## Arabidopsis thaliana THO complex subunit 4B (ALY2)

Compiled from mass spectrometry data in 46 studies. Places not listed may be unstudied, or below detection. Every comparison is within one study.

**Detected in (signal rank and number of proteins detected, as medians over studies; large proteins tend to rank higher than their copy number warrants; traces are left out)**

* mature pollen [no. 530 of 3700 (1 study)]
* cultured cells [no. 1200 of 4700 (2 studies, 1100 to 1200)]
* embryo [no. 980 of 1900 (1 study)]
* seedling [no. 1600 of 4700 (13 studies, middle half 1300 to 2100)]
* leaf [no. 1400 of 3100 (4 studies, 1000 to 1700)]
* seed [no. 2300 of 7800 (1 study)]
* rosette [no. 1900 of 4000 (2 studies, 1300 to 2500)]
* whole plant [no. 2100 of 4600 (5 studies, 1400 to 2800)]
* dry seed [no. 1600 of 2800 (1 study)]
* root [no. 2700 of 7100 (4 studies, 2100 to 3300)]
* leaf epidermis (Arabidopsis thaliana with Fusarium graminearum) [no. 2200 of 3600 (1 study)]
* shoot [no. 2500 of 4400 (5 studies, 1900 to 3000)]
* cell suspension culture [no. 2800 of 4800 (1 study)]
* leaf epidermis [no. 2500 of 3700 (1 study)]

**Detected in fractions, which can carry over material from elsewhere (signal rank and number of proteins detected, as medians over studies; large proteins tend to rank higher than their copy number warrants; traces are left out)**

* leaf nuclei, nuclear extract [no. 460 of 1600 (1 study)]
* root, plasma membrane [no. 1200 of 4800 (1 study)]
* cell suspension culture, soluble fraction [no. 1700 of 6000 (1 study)]

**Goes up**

* bpg2-2 mutant vs wild type [3-day-old Arabidopsis thaliana seedlings]: 1.8× (n=3)

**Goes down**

* var1-1 mutant vs wild type, under cold stress at 12 °C [whole Arabidopsis thaliana plants]: 1.5× (n=3)
* nitrogen starvation vs control with nitrogen [Arabidopsis thaliana Col-0 plants]: 1.7× (n=4)
* nitrogen starvation vs control with nitrogen, in atg5 knockout [Arabidopsis thaliana plants]: 2.8× (n=4)
* nitrogen starvation vs control with nitrogen, in atg7 knockout [Arabidopsis thaliana plants]: 2× (n=4)
* nitrogen starvation vs control with nitrogen, in atg8 nine-gene mutant [Arabidopsis thaliana plants]: 2.8× (n=4)

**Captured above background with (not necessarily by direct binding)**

* UV crosslinked vs non-crosslinked oligo(dT) capture [oligo(dT) RNA interactome capture pull-downs from leaves of mature Arabidopsis thaliana Col-0 plants]: quantified only in UV crosslinked (n=4)
* U1 snRNA pull-down vs lacZ control oligonucleotide [formaldehyde-crosslinked seedlings of Arabidopsis thaliana, snRNA pull-downs with biotinylated antisense oligonucleotides]: quantified only in U1 snRNA (n=3)
* ACINUS-TurboID vs TurboID-YFP control [streptavidin pull-downs from 10-day-old Arabidopsis thaliana seedlings]: 3× (n=3)
* PININ-TurboID vs TurboID-YFP control [streptavidin pull-downs from 10-day-old Arabidopsis thaliana seedlings]: 4.4× (n=3)
* SR45-TurboID vs TurboID-YFP control [streptavidin pull-downs from 10-day-old Arabidopsis thaliana seedlings]: 3.2× (n=3)
* RSB-TurboID pull-down vs YFP-TurboID control [streptavidin pull-downs from biotin-treated Arabidopsis thaliana seedlings expressing TurboID fusions]: 8.8× (n=3)
* CHR4 pull-down vs YFP alone [GFP-trap pull-downs from nuclei of Arabidopsis thaliana shoot tissue]: quantified only in CHR4 bait (n=3)